TyrRS-m – Tyrosine--tRNA ligase, mitochondrial, Drosophila melanogaster

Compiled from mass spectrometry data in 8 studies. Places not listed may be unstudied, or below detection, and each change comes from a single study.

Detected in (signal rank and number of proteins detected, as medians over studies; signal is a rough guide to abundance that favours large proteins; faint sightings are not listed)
• flight muscle	no. 1400 of 2200 (1 study)
• head	no. 2400 of 5800 (2 studies, 2300 to 2400)
• S2R+ cells	no. 2200 of 4200 (1 study)
• prepupa	no. 3100 of 6900 (1 study)
• larva	no. 2800 of 5100 (2 studies, 2600 to 2900)
• testis	no. 3100 of 5700 (1 study)

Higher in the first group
• dissected guts of adult female Drosophila melanogaster | P. entomophila infection (16 h) vs uninfected | 1.5-fold (n=5)